== KLK7 Kallikrein-7, Homo sapiens ==

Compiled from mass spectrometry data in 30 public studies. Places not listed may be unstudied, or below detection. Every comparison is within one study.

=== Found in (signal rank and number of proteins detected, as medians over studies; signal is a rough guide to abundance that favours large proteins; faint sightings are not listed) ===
stratum corneum; rank 60 of 1800 (2 studies, 56 to 63)
sweat; rank 110 of 920 (2 studies, 82 to 140)
epidermis; rank 150 of 1000 (3 studies, 130 to 720)
skin epidermis; rank 76 of 240 (1 study)
organotypic epidermis; rank 400 of 6700 (1 study)
skin organoid epidermis; rank 470 of 7100 (1 study)
skin; rank 540 of 2900 (9 studies, middle half 200 to 1000)
epidermis of skin equivalent; rank 780 of 3700 (1 study)
saliva (microbial community with Homo sapiens); rank 490 of 1100 (1 study)
wound fluid; rank 410 of 750 (1 study)
saliva; rank 540 of 900 (1 study)
sputum; rank 590 of 960 (1 study)
melanoma; rank 2000 of 6100 (2 studies, 1800 to 2300)
head and neck squamous cell carcinoma tumor; rank 2500 of 9200 (1 study)
esophagus; rank 3100 of 6000 (1 study)

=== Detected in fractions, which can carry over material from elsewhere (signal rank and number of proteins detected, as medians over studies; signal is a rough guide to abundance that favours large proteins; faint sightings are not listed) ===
HaCaT cells, culture medium; rank 220 of 980 (2 studies, 180 to 260)
skin, amyloid fibril extract; rank 330 of 1900 (1 study)
keratinocytes, culture medium; rank 340 of 1600 (1 study)

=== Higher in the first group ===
abrocitinib 4 weeks vs before treatment, lesional skin, in skin tape strips from adults with moderate-to-severe atopic dermatitis, abrocitinib arm: 2.2× (n=11)

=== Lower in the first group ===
2 days after wounding vs 1 day after wounding, in full-thickness skin biopsies from leg wounds of healthy older adults: 1.3× (n=14)
7 days after wounding vs 1 day after wounding, in full-thickness skin biopsies from leg wounds of healthy older adults: 1.4× (n=14)